Protein abundance in patient-derived human glioma stem cell lines grown as spheres [1-525 of 9977]

Glioma stem cells are tumour-initiating cells thought to drive radiation resistance and relapse in glioma. Lines derived from several patients' tumours were grown as floating spheres in serum-free medium supplemented with B-27, EGF and basic FGF. Some cultures were given a single 6 Gy dose of gamma radiation and harvested two days later. This page pools whole-cell protein amounts across all lines and both conditions.

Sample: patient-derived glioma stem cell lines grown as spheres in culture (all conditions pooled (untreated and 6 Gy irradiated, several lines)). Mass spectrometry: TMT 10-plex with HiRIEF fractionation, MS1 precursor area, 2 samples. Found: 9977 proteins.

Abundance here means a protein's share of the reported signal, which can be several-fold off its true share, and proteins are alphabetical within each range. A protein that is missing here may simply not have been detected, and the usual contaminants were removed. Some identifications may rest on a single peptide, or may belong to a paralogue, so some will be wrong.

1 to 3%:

| gene | description |
| --- | --- |
| H4C1 | Histone H4 |
| VIM | Vimentin |

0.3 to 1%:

| gene name | description |
| --- | --- |
| ACTB | Actin, cytoplasmic 1 |
| ALDOA | Fructose-bisphosphate aldolase A |
| CALR | Calreticulin |
| CFL1 | Cofilin-1 |
| EEF1A1 | Elongation factor 1-alpha 1 |
| ENO1 | Alpha-enolase |
| H2BC11 | Histone H2B type 1-J |
| H2BC12 | Histone H2B type 1-K |
| HNRNPA2B1 | Heterogeneous nuclear ribonucleoproteins A2/B1 |
| HSP90AA1 | Heat shock protein HSP 90-alpha |
| HSP90AB1 | Heat shock protein HSP 90-beta |
| HSPA8 | Heat shock cognate 71 kDa protein |
| LDHA | L-lactate dehydrogenase A chain |
| LDHB | L-lactate dehydrogenase B chain |
| LGALS1 | Galectin-1 |
| NES | Nestin |
| PPIA | Peptidyl-prolyl cis-trans isomerase A |
| PRDX1 | Peroxiredoxin-1 |
| SET | Protein SET |
| TPI1 | Triosephosphate isomerase |

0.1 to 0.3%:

| symbol | name |
| --- | --- |
| ACO2 | Aconitate hydratase, mitochondrial |
| ACTN4 | Alpha-actinin-4 |
| AHCY | Adenosylhomocysteinase |
| AHNAK | Neuroblast differentiation-associated protein AHNAK |
| ANXA2 | Annexin A2 |
| ANXA5 | Annexin A5 |
| ARHGDIA | Rho GDP-dissociation inhibitor 1 |
| ATP5F1A | ATP synthase F(1) complex subunit alpha, mitochondrial |
| ATP5F1B | ATP synthase F(1) complex subunit beta, mitochondrial |
| CALM1 | Calmodulin-1 |
| CAND1 | Cullin-associated NEDD8-dissociated protein 1 |
| CANX | Calnexin |
| CCT2 | T-complex protein 1 subunit beta |
| CCT8 | T-complex protein 1 subunit theta |
| CKAP4 | Cytoskeleton-associated protein 4 |
| CKB | Creatine kinase B-type |
| CLIC1 | Chloride intracellular channel protein 1 |
| CLTC | Clathrin heavy chain 1 |
| DBI | Acyl-CoA-binding protein |
| DPYSL2 | Dihydropyrimidinase-related protein 2 |
| DPYSL5 | Dihydropyrimidinase-related protein 5 |
| EEF2 | Elongation factor 2 |
| FASN | Fatty acid synthase |
| FLNA | Filamin-A |
| FSCN1 | Fascin |
| FUS | RNA-binding protein FUS |
| GANAB | Neutral alpha-glucosidase AB |
| GAP43 | Neuromodulin |
| GSTP1 | Glutathione S-transferase P |
| H1-5 | Histone H1.5 |
| HDGF | Hepatoma-derived growth factor |
| HMGB1 | High mobility group protein B1 |
| HNRNPA3 | Heterogeneous nuclear ribonucleoprotein A3 |
| HNRNPD | Heterogeneous nuclear ribonucleoprotein D0 |
| HNRNPL | Heterogeneous nuclear ribonucleoprotein L |
| HNRNPM | Heterogeneous nuclear ribonucleoprotein M |
| HSP90B1 | Endoplasmin |
| HSPA4 | Heat shock 70 kDa protein 4 |
| HSPA5 | Endoplasmic reticulum chaperone BiP |
| HSPA9 | Stress-70 protein, mitochondrial |
| HSPB1 | Heat shock protein beta-1 |
| HSPD1 | 60 kDa heat shock protein, mitochondrial |
| HSPE1 | 10 kDa heat shock protein, mitochondrial |
| HYOU1 | Hypoxia up-regulated protein 1 |
| IDH1 | Isocitrate dehydrogenase [NADP] cytoplasmic |
| KPNB1 | Importin subunit beta-1 |
| LMNB1 | Lamin-B1 |
| MARCKS | Myristoylated alanine-rich C-kinase substrate |
| MATR3 | Matrin-3 |
| MCM8 | DNA helicase MCM8 |
| MDH2 | Malate dehydrogenase, mitochondrial |
| MSN | Moesin |
| NAP1L1 | Nucleosome assembly protein 1-like 1 |
| NCL | Nucleolin |
| NME1 | Nucleoside diphosphate kinase A |
| NME2 | Nucleoside diphosphate kinase B |
| NONO | Non-POU domain-containing octamer-binding protein |
| NPM1 | Nucleophosmin |
| P4HB | Protein disulfide-isomerase |
| PA2G4 | Proliferation-associated protein 2G4 |
| PABPC1 | Polyadenylate-binding protein 1 |
| PCBP1 | Poly(rC)-binding protein 1 |
| PCNA | Proliferating cell nuclear antigen |
| PDIA3 | Protein disulfide-isomerase A3 |
| PDIA4 | Protein disulfide-isomerase A4 |
| PDIA6 | Protein disulfide-isomerase A6 |
| PEBP1 | Phosphatidylethanolamine-binding protein 1 |
| PFN1 | Profilin-1 |
| PGD | 6-phosphogluconate dehydrogenase, decarboxylating |
| PGK1 | Phosphoglycerate kinase 1 |
| PPIB | Peptidyl-prolyl cis-trans isomerase B |
| PRDX2 | Peroxiredoxin-2 |
| PRDX3 | Thioredoxin-dependent peroxide reductase, mitochondrial |
| PRDX6 | Peroxiredoxin-6 |
| PRPH | Peripherin |
| PTMA | Prothymosin alpha |
| PTMS | Parathymosin |
| PYGB | Glycogen phosphorylase, brain form |
| RAN | GTP-binding nuclear protein Ran |
| RPL10A | Large ribosomal subunit protein uL1 |
| RPL13 | Large ribosomal subunit protein eL13 |
| RPL17 | Large ribosomal subunit protein uL22 |
| RPL22 | Large ribosomal subunit protein eL22 |
| RPL23A | Large ribosomal subunit protein uL23 |
| RPL24 | Large ribosomal subunit protein eL24 |
| RPL3 | Large ribosomal subunit protein uL3 |
| RPL34 | Large ribosomal subunit protein eL34 |
| RPL36A | Large ribosomal subunit protein eL42 |
| RPL4 | Large ribosomal subunit protein uL4 |
| RPL5 | Large ribosomal subunit protein uL18 |
| RPL6 | Large ribosomal subunit protein eL6 |
| RPL7 | Large ribosomal subunit protein uL30 |
| RPL7A | Large ribosomal subunit protein eL8 |
| RPLP2 | Large ribosomal subunit protein P2 |
| RPS18 | Small ribosomal subunit protein uS13 |
| RPS2 | Small ribosomal subunit protein uS5 |
| RPS3 | Small ribosomal subunit protein uS3 |
| RPS3A | Small ribosomal subunit protein eS1 |
| RPS7 | Small ribosomal subunit protein eS7 |
| RPS8 | Small ribosomal subunit protein eS8 |
| RPUSD4 | Pseudouridylate synthase RPUSD4, mitochondrial |
| S100A6 | Protein S100-A6 |
| SEPTIN2 | Septin-2 |
| SEPTIN7 | Septin-7 |
| SEPTIN9 | Septin-9 |
| SFPQ | Splicing factor, proline- and glutamine-rich |
| SLC25A5 | ADP/ATP translocase 2 |
| SOD1 | Superoxide dismutase [Cu-Zn] |
| SRI | Sorcin |
| STIP1 | Stress-induced-phosphoprotein 1 |
| STMN1 | Stathmin |
| SUMO2 | Small ubiquitin-related modifier 2 |
| SYNE2 | Nesprin-2 |
| TKT | Transketolase |
| TPM3 | Tropomyosin alpha-3 chain |
| TRAP1 | Heat shock protein 75 kDa, mitochondrial |
| TRIM28 | Transcription intermediary factor 1-beta |
| TUBB | Tubulin beta chain |
| TUBB2B | Tubulin beta-2B chain |
| TUBB4B | Tubulin beta-4B chain |
| TXN | Thioredoxin |
| UBA52 | Ubiquitin-ribosomal protein eL40 fusion protein |
| UCHL1 | Ubiquitin carboxyl-terminal hydrolase isozyme L1 |
| VCP | Transitional endoplasmic reticulum ATPase |
| VDAC1 | Non-selective voltage-gated ion channel VDAC1 |
| VDAC2 | Non-selective voltage-gated ion channel VDAC2 |
| XPA | DNA repair protein complementing XP-A cells |
| XRCC5 | X-ray repair cross-complementing protein 5 |
| XRCC6 | X-ray repair cross-complementing protein 6 |
| YBX1 | Y-box-binding protein 1 |
| YWHAE | 14-3-3 protein epsilon |
| YWHAG | 14-3-3 protein gamma |
| YWHAQ | 14-3-3 protein theta |
| YWHAZ | 14-3-3 protein zeta/delta |

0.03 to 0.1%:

| symbol | description |
| --- | --- |
| AARS1 | Alanine--tRNA ligase, cytoplasmic |
| AKAP12 | A-kinase anchor protein 12 |
| AKR1B1 | Aldo-keto reductase family 1 member B1 |
| ALYREF | THO complex subunit 4 |
| ANP32A | Acidic leucine-rich nuclear phosphoprotein 32 family member A |
| ANP32B | Acidic leucine-rich nuclear phosphoprotein 32 family member B |
| ANXA1 | Annexin A1 |
| ANXA6 | Annexin A6 |
| APEX1 | DNA repair nuclease/redox regulator APEX1 |
| ARCN1 | Coatomer subunit delta |
| ARF3 | ADP-ribosylation factor 3 |
| ARL3 | ADP-ribosylation factor-like protein 3 |
| ATIC | Bifunctional purine biosynthesis protein ATIC |
| ATP1A1 | Sodium/potassium-transporting ATPase subunit alpha-1 |
| ATP2A2 | Sarcoplasmic/endoplasmic reticulum calcium ATPase 2 |
| ATP5F1D | ATP synthase F(1) complex subunit delta, mitochondrial |
| ATP5PB | ATP synthase peripheral stalk subunit b, mitochondrial |
| ATP5PO | ATP synthase peripheral stalk subunit OSCP, mitochondrial |
| BANF1 | Barrier-to-autointegration factor |
| BAZ1B | Tyrosine-protein kinase BAZ1B |
| BCAT1 | Branched-chain-amino-acid aminotransferase, cytosolic |
| BTF3 | Transcription factor BTF3 |
| BZW1 | eIF5-mimic protein 2 |
| C1QBP | Complement component 1 Q subcomponent-binding protein, mitochondrial |
| CALB1 | Calbindin |
| CAPNS1 | Calpain small subunit 1 |
| CAPRIN1 | Caprin-1 |
| CAPZB | F-actin-capping protein subunit beta |
| CBX3 | Chromobox protein homolog 3 |
| CCT3 | T-complex protein 1 subunit gamma |
| CCT4 | T-complex protein 1 subunit delta |
| CCT5 | T-complex protein 1 subunit epsilon |
| CCT6A | T-complex protein 1 subunit zeta |
| CCT7 | T-complex protein 1 subunit eta |
| CD44 | CD44 antigen |
| CDC42 | Cell division control protein 42 homolog |
| CHD1 | Chromodomain-helicase-DNA-binding protein 1 |
| CHD2 | Chromodomain-helicase-DNA-binding protein 2 |
| CHD4 | Chromodomain-helicase-DNA-binding protein 4 |
| CIRBP | Cold-inducible RNA-binding protein |
| CKAP5 | Cytoskeleton-associated protein 5 |
| CLIC4 | Chloride intracellular channel protein 4 |
| CLTA | Clathrin light chain A |
| CNDP2 | Cytosolic non-specific dipeptidase |
| CNP | 2',3'-cyclic-nucleotide 3'-phosphodiesterase |
| COPB1 | Coatomer subunit beta |
| CORO1C | Coronin-1C |
| COTL1 | Coactosin-like protein |
| COX4I1 | Cytochrome c oxidase subunit 4 isoform 1, mitochondrial |
| COX5B | Cytochrome c oxidase subunit 5B, mitochondrial |
| COX6C | Cytochrome c oxidase subunit 6C |
| CRIP2 | Cysteine-rich protein 2 |
| CRYZ | Quinone oxidoreductase |
| CS | Citrate synthase, mitochondrial |
| CSE1L | Exportin-2 |
| CTSD | Cathepsin D |
| CYB5R3 | NADH-cytochrome b5 reductase 3 |
| DARS1 | Aspartate--tRNA ligase, cytoplasmic |
| DBN1 | Drebrin |
| DCAF1 | DDB1- and CUL4-associated factor 1 |
| DCTN2 | Dynactin subunit 2 |
| DDX1 | ATP-dependent RNA helicase DDX1 |
| DDX17 | Probable ATP-dependent RNA helicase DDX17 |
| DDX46 | Probable ATP-dependent RNA helicase DDX46 |
| DDX5 | Probable ATP-dependent RNA helicase DDX5 |
| DDX6 | Probable ATP-dependent RNA helicase DDX6 |
| DEK | Protein DEK |
| DENND4A | C-myc promoter-binding protein |
| DHX9 | ATP-dependent RNA helicase A |
| DLD | Dihydrolipoyl dehydrogenase, mitochondrial |
| DPYSL3 | Dihydropyrimidinase-related protein 3 |
| DSTN | Destrin |
| DYNC1H1 | Cytoplasmic dynein 1 heavy chain 1 |
| DYNLL1 | Dynein light chain 1, cytoplasmic |
| ECHS1 | Enoyl-CoA hydratase, mitochondrial |
| EDF1 | Endothelial differentiation-related factor 1 |
| EEF1B2 | Elongation factor 1-beta |
| EEF1G | Elongation factor 1-gamma |
| EFTUD2 | 116 kDa U5 small nuclear ribonucleoprotein component |
| EIF3A | Eukaryotic translation initiation factor 3 subunit A |
| EIF3F | Eukaryotic translation initiation factor 3 subunit F |
| EIF3G | Eukaryotic translation initiation factor 3 subunit G |
| EIF4A1 | Eukaryotic initiation factor 4A-I |
| EIF4A3 | Eukaryotic initiation factor 4A-III |
| EIF4B | Eukaryotic translation initiation factor 4B |
| EIF4E | Eukaryotic translation initiation factor 4E |
| EIF4G1 | Eukaryotic translation initiation factor 4 gamma 1 |
| ELAVL1 | ELAV-like protein 1 |
| EML4 | Echinoderm microtubule-associated protein-like 4 |
| ENO2 | Gamma-enolase |
| EPRS1 | Bifunctional glutamate/proline--tRNA ligase |
| ERH | Enhancer of rudimentary homolog |
| ERP29 | Endoplasmic reticulum resident protein 29 |
| ESD | S-formylglutathione hydrolase |
| EXOSC9 | Exosome complex component RRP45 |
| EZR | Ezrin |
| FABP7 | Fatty acid-binding protein, brain |
| FAM110B | Protein FAM110B |
| FAR1 | Fatty acyl-CoA reductase 1 |
| FBL | rRNA 2'-O-methyltransferase fibrillarin |
| FDPS | Farnesyl pyrophosphate synthase |
| FH | Fumarate hydratase, mitochondrial |
| FKBP3 | Peptidyl-prolyl cis-trans isomerase FKBP3 |
| FKBP4 | Peptidyl-prolyl cis-trans isomerase FKBP4 |
| FTH1 | Ferritin heavy chain |
| G3BP1 | Ras GTPase-activating protein-binding protein 1 |
| G6PD | Glucose-6-phosphate 1-dehydrogenase |
| GARS1 | Glycine--tRNA ligase |
| GDI1 | Rab GDP dissociation inhibitor alpha |
| GDI2 | Rab GDP dissociation inhibitor beta |
| GEMIN5 | Gem-associated protein 5 |
| GLOD4 | Glyoxalase domain-containing protein 4 |
| GNAI2 | Guanine nucleotide-binding protein G(i) subunit alpha-2 |
| GNPDA2 | Glucosamine-6-phosphate deaminase 2 |
| GOLGA1 | Golgin subfamily A member 1 |
| GOT2 | Aspartate aminotransferase, mitochondrial |
| GPI | Glucose-6-phosphate isomerase |
| GSN | Gelsolin |
| GTF3C1 | General transcription factor 3C polypeptide 1 |
| H1-2 | Histone H1.2 |
| HADHA | Trifunctional enzyme subunit alpha, mitochondrial |
| HADHB | Trifunctional enzyme subunit beta, mitochondrial |
| HINT1 | Adenosine 5'-monophosphoramidase HINT1 |
| HMGA1 | High mobility group protein HMG-I/HMG-Y |
| HMGB2 | High mobility group protein B2 |
| HMGB3 | High mobility group protein B3 |
| HMGCS1 | Hydroxymethylglutaryl-CoA synthase, cytoplasmic |
| HMGN1 | Non-histone chromosomal protein HMG-14 |
| HMGN2 | Non-histone chromosomal protein HMG-17 |
| HNRNPA0 | Heterogeneous nuclear ribonucleoprotein A0 |
| HNRNPAB | Heterogeneous nuclear ribonucleoprotein A/B |
| HNRNPDL | Heterogeneous nuclear ribonucleoprotein D-like |
| HNRNPF | Heterogeneous nuclear ribonucleoprotein F |
| HNRNPK | Heterogeneous nuclear ribonucleoprotein K |
| HNRNPR | Heterogeneous nuclear ribonucleoprotein R |
| HNRNPUL1 | Heterogeneous nuclear ribonucleoprotein U-like protein 1 |
| HP1BP3 | Heterochromatin protein 1-binding protein 3 |
| HSD17B10 | 3-hydroxyacyl-CoA dehydrogenase type-2 |
| HSP90AB4P | Putative heat shock protein HSP 90-beta 4 |
| HSPH1 | Heat shock protein 105 kDa |
| IDH2 | Isocitrate dehydrogenase [NADP], mitochondrial |
| IGF2BP3 | Insulin-like growth factor 2 mRNA-binding protein 3 |
| ILF2 | Interleukin enhancer-binding factor 2 |
| INTS3 | Integrator complex subunit 3 |
| IPO5 | Importin-5 |
| IPO7 | Importin-7 |
| IQGAP1 | Ras GTPase-activating-like protein IQGAP1 |
| ITGB8 | Integrin beta-8 |
| JPT1 | Jupiter microtubule associated homolog 1 |
| KARS1 | Lysine--tRNA ligase |
| KATNAL2 | Katanin p60 ATPase-containing subunit A-like 2 |
| KHDRBS1 | KH domain-containing, RNA-binding, signal transduction-associated protein 1 |
| KHSRP | Far upstream element-binding protein 2 |
| KIF5B | Kinesin-1 heavy chain |
| LAP3 | Cytosol aminopeptidase |
| LARP4 | La-related protein 4 |
| LASP1 | LIM and SH3 domain protein 1 |
| LMNB2 | Lamin-B2 |
| LRPPRC | Leucine-rich PPR motif-containing protein, mitochondrial |
| LRRC59 | Leucine-rich repeat-containing protein 59 |
| LTA4H | Leukotriene A-4 hydrolase |
| MAP1B | Microtubule-associated protein 1B |
| MAP2 | Microtubule-associated protein 2 |
| MAP4 | Microtubule-associated protein 4 |
| MAPRE1 | Microtubule-associated protein RP/EB family member 1 |
| MARCKSL1 | MARCKS-related protein |
| MAT2A | S-adenosylmethionine synthase isoform type-2 |
| MCF2L | Guanine nucleotide exchange factor DBS |
| MCM3 | DNA replication licensing factor MCM3 |
| MDH1 | Malate dehydrogenase, cytoplasmic |
| MDN1 | Midasin |
| MORC3 | MORC family CW-type zinc finger protein 3 |
| MRPS9 | Small ribosomal subunit protein uS9m |
| MSI2 | RNA-binding protein Musashi homolog 2 |
| MTHFD1 | C-1-tetrahydrofolate synthase, cytoplasmic |
| MTPN | Myotrophin |
| MYH10 | Myosin-10 |
| MYH9 | Myosin-9 |
| MYL3 | Myosin light chain 3 |
| NACA | Nascent polypeptide-associated complex subunit alpha |
| NAP1L4 | Nucleosome assembly protein 1-like 4 |
| NARS1 | Asparagine--tRNA ligase, cytoplasmic |
| NASP | Nuclear autoantigenic sperm protein |
| NCAM1 | Neural cell adhesion molecule 1 |
| NNT | NAD(P) transhydrogenase, mitochondrial |
| NOVA2 | RNA-binding protein Nova-2 |
| NPEPPS | Puromycin-sensitive aminopeptidase |
| NSFL1C | NSFL1 cofactor p47 |
| NSUN2 | RNA cytosine C(5)-methyltransferase NSUN2 |
| NUCKS1 | Nuclear ubiquitous casein and cyclin-dependent kinase substrate 1 |
| NUDC | Nuclear migration protein nudC |
| NUDT5 | ADP-sugar pyrophosphatase |
| OLA1 | Obg-like ATPase 1 |
| OPTN | Optineurin |
| OTUB1 | Ubiquitin thioesterase OTUB1 |
| PAICS | Bifunctional phosphoribosylaminoimidazole carboxylase/phosphoribosylaminoimidazole succinocarboxamide synthetase |
| PANK4 | 4'-phosphopantetheine phosphatase |
| PARK7 | Parkinson disease protein 7 |
| PARP1 | Poly [ADP-ribose] polymerase 1 |
| PCK2 | Phosphoenolpyruvate carboxykinase [GTP], mitochondrial |
| PDAP1 | 28 kDa heat- and acid-stable phosphoprotein |
| PDHA1 | Pyruvate dehydrogenase E1 component subunit alpha, somatic form, mitochondrial |
| PDS5B | Sister chromatid cohesion protein PDS5 homolog B |
| PEA15 | Astrocytic phosphoprotein PEA-15 |
| PFDN6 | Prefoldin subunit 6 |
| PGAM1 | Phosphoglycerate mutase 1 |
| PGM1 | Phosphoglucomutase-1 |
| PHB1 | Prohibitin 1 |
| PHB2 | Prohibitin-2 |
| PHGDH | D-3-phosphoglycerate dehydrogenase |
| PIGG | GPI ethanolamine phosphate transferase 2, catalytic subunit |
| PKM | Pyruvate kinase PKM |
| PLIN3 | Perilipin-3 |
| PPA1 | Inorganic pyrophosphatase |
| PPP2R1A | Serine/threonine-protein phosphatase 2A 65 kDa regulatory subunit A alpha isoform |
| PRDX4 | Peroxiredoxin-4 |
| PRDX5 | Peroxiredoxin-5, mitochondrial |
| PRKCSH | Glucosidase 2 subunit beta |
| PRKDC | DNA-dependent protein kinase catalytic subunit |
| PRMT1 | Protein arginine N-methyltransferase 1 |
| PSAP | Prosaposin |
| PSAT1 | Phosphoserine aminotransferase |
| PSMA1 | Proteasome subunit alpha type-1 |
| PSMA3 | Proteasome subunit alpha type-3 |
| PSMA4 | Proteasome subunit alpha type-4 |
| PSMA5 | Proteasome subunit alpha type-5 |
| PSMA7 | Proteasome subunit alpha type-7 |
| PSMB1 | Proteasome subunit beta type-1 |
| PSMB4 | Proteasome subunit beta type-4 |
| PSMB5 | Proteasome subunit beta type-5 |
| PSMB7 | Proteasome subunit beta type-7 |
| PSMC1 | 26S proteasome regulatory subunit 4 |
| PSMC2 | 26S proteasome regulatory subunit 7 |
| PSMC3 | 26S proteasome regulatory subunit 6A |
| PSMC4 | 26S proteasome regulatory subunit 6B |
| PSMC5 | 26S proteasome regulatory subunit 8 |
| PSMD11 | 26S proteasome non-ATPase regulatory subunit 11 |
| PSMD13 | 26S proteasome non-ATPase regulatory subunit 13 |
| PSMD14 | 26S proteasome non-ATPase regulatory subunit 14 |
| PSMD2 | 26S proteasome non-ATPase regulatory subunit 2 |
| PSMD6 | 26S proteasome non-ATPase regulatory subunit 6 |
| PSME1 | Proteasome activator complex subunit 1 |
| PSME2 | Proteasome activator complex subunit 2 |
| PSME3 | Proteasome activator complex subunit 3 |
| PYGL | Glycogen phosphorylase, liver form |
| RAB14 | Ras-related protein Rab-14 |
| RAB1A | Ras-related protein Rab-1A |
| RAB7A | Ras-related protein Rab-7a |
| RACK1 | Small ribosomal subunit protein RACK1 |
| RANBP1 | Ran-specific GTPase-activating protein |
| RBM8A | RNA-binding protein 8A |
| RCN1 | Reticulocalbin-1 |
| RCN2 | Reticulocalbin-2 |
| RDX | Radixin |
| REEP5 | Receptor expression-enhancing protein 5 |
| RHOA | Transforming protein RhoA |
| RPA1 | Replication protein A 70 kDa DNA-binding subunit |
| RPAP3 | RNA polymerase II-associated protein 3 |
| RPL11 | Large ribosomal subunit protein uL5 |
| RPL12 | Large ribosomal subunit protein uL11 |
| RPL13A | Large ribosomal subunit protein uL13 |
| RPL15 | Large ribosomal subunit protein eL15 |
| RPL18 | Large ribosomal subunit protein eL18 |
| RPL18A | Large ribosomal subunit protein eL20 |
| RPL23 | Large ribosomal subunit protein uL14 |
| RPL27 | Large ribosomal subunit protein eL27 |
| RPL28 | Large ribosomal subunit protein eL28 |
| RPL30 | Large ribosomal subunit protein eL30 |
| RPL35 | Large ribosomal subunit protein uL29 |
| RPL35A | Large ribosomal subunit protein eL33 |
| RPL8 | Large ribosomal subunit protein uL2 |
| RPL9 | Large ribosomal subunit protein uL6 |
| RPN1 | Dolichyl-diphosphooligosaccharide--protein glycosyltransferase subunit 1 |
| RPN2 | Dolichyl-diphosphooligosaccharide--protein glycosyltransferase subunit 2 |
| RPS10 | Small ribosomal subunit protein eS10 |
| RPS11 | Small ribosomal subunit protein uS17 |
| RPS13 | Small ribosomal subunit protein uS15 |
| RPS14 | Small ribosomal subunit protein uS11 |
| RPS15 | Small ribosomal subunit protein uS19 |
| RPS16 | Small ribosomal subunit protein uS9 |
| RPS19 | Small ribosomal subunit protein eS19 |
| RPS20 | Small ribosomal subunit protein uS10 |
| RPS21 | Small ribosomal subunit protein eS21 |
| RPS23 | Small ribosomal subunit protein uS12 |
| RPS24 | Small ribosomal subunit protein eS24 |
| RPS25 | Small ribosomal subunit protein eS25 |
| RPS28 | Small ribosomal subunit protein eS28 |
| RPS4X | Small ribosomal subunit protein eS4, X isoform |
| RPS6 | Small ribosomal subunit protein eS6 |
| RPS9 | Small ribosomal subunit protein uS4 |
| RTCB | RNA-splicing ligase RtcB homolog |
| RTN4 | Reticulon-4 |
| RUVBL2 | RuvB-like 2 |
| S100A10 | Protein S100-A10 |
| S100A11 | Protein S100-A11 |
| S100B | Protein S100-B |
| SAE1 | SUMO-activating enzyme subunit 1 |
| SAP18 | Histone deacetylase complex subunit SAP18 |
| SCARB2 | Lysosome membrane protein 2 |
| SCRN1 | Secernin-1 |
| SEC31A | Protein transport protein Sec31A |
| SEC61B | Protein transport protein Sec61 subunit beta |
| SEPTIN11 | Septin-11 |
| SERPINH1 | Serpin H1 |
| SF3B1 | Splicing factor 3B subunit 1 |
| SF3B2 | Splicing factor 3B subunit 2 |
| SH3BGRL | Adapter SH3BGRL |
| SHMT2 | Serine hydroxymethyltransferase, mitochondrial |
| SIPA1L1 | Signal-induced proliferation-associated 1-like protein 1 |
| SKP1 | S-phase kinase-associated protein 1 |
| SLC25A3 | Solute carrier family 25 member 3 |
| SLC25A6 | ADP/ATP translocase 3 |
| SLC39A7 | Zinc transporter SLC39A7 |
| SND1 | Staphylococcal nuclease domain-containing protein 1 |
| SNRNP70 | U1 small nuclear ribonucleoprotein 70 kDa |
| SNRPD2 | Small nuclear ribonucleoprotein Sm D2 |
| SNRPG | Small nuclear ribonucleoprotein G |
| SOD2 | Superoxide dismutase [Mn], mitochondrial |
| SPRYD4 | SPRY domain-containing protein 4 |
| SPTBN1 | Spectrin beta chain, non-erythrocytic 1 |
| SRP14 | Signal recognition particle 14 kDa protein |
| SRSF1 | Serine/arginine-rich splicing factor 1 |
| SRSF3 | Serine/arginine-rich splicing factor 3 |
| SSB | Lupus La protein |
| SSBP1 | Single-stranded DNA-binding protein, mitochondrial |
| SSRP1 | FACT complex subunit SSRP1 |
| STRAP | Serine-threonine kinase receptor-associated protein |
| SUPT16H | FACT complex subunit SPT16 |
| TAGLN2 | Transgelin-2 |
| TALDO1 | Transaldolase |
| TARS1 | Threonine--tRNA ligase 1, cytoplasmic |
| TBCA | Tubulin-specific chaperone A |
| TCP1 | T-complex protein 1 subunit alpha |
| TCP11L2 | T-complex protein 11-like protein 2 |
| THRAP3 | Thyroid hormone receptor-associated protein 3 |
| TLN1 | Talin-1 |
| TMEM205 | Transmembrane protein 205 |
| TOP1 | DNA topoisomerase 1 |
| TPM4 | Tropomyosin alpha-4 chain |
| TPT1 | Translationally-controlled tumor protein |
| TRA2A | Transformer-2 protein homolog alpha |
| TUBB2A | Tubulin beta-2A chain |
| TUBB3 | Tubulin beta-3 chain |
| TUBB6 | Tubulin beta-6 chain |
| TUFM | Elongation factor Tu, mitochondrial |
| TXNDC12 | Thioredoxin domain-containing protein 12 |
| TXNDC5 | Thioredoxin domain-containing protein 5 |
| U2AF2 | Splicing factor U2AF 65 kDa subunit |
| UBA1 | Ubiquitin-like modifier-activating enzyme 1 |
| UBA6 | Ubiquitin-like modifier-activating enzyme 6 |
| UBE2N | Ubiquitin-conjugating enzyme E2 N |
| UGP2 | UTP--glucose-1-phosphate uridylyltransferase |
| UQCRC1 | Cytochrome b-c1 complex subunit 1, mitochondrial |
| USP14 | Ubiquitin carboxyl-terminal hydrolase 14 |
| USP5 | Ubiquitin carboxyl-terminal hydrolase 5 |
| UTS2 | Urotensin-2 |
| VAPA | Vesicle-associated membrane protein-associated protein A |
| VARS1 | Valine--tRNA ligase |
| VAT1 | Synaptic vesicle membrane protein VAT-1 homolog |
| VCL | Vinculin |
| VDAC3 | Non-selective voltage-gated ion channel VDAC3 |
| WDR1 | WD repeat-containing protein 1 |
| WDR11 | WD repeat-containing protein 11 |
| XPO1 | Exportin-1 |
| YARS1 | Tyrosine--tRNA ligase, cytoplasmic |
| YWHAB | 14-3-3 protein beta/alpha |
| YWHAH | 14-3-3 protein eta |
| ZNF142 | Zinc finger protein 142 |
| ZYX | Zyxin |

Vimentin ranks highest, and nestin is also near the top; both are intermediate filament proteins typical of neural stem and progenitor cells and of glioma. Glycolytic enzymes (triosephosphate isomerase, alpha-enolase, lactate dehydrogenases A and B, aldolase A, phosphoglycerate kinase 1) are prominent alongside histones, chaperones and actin. Proteins linked to neural development, such as DPYSL5 and tubulin beta-2B, also rank highly.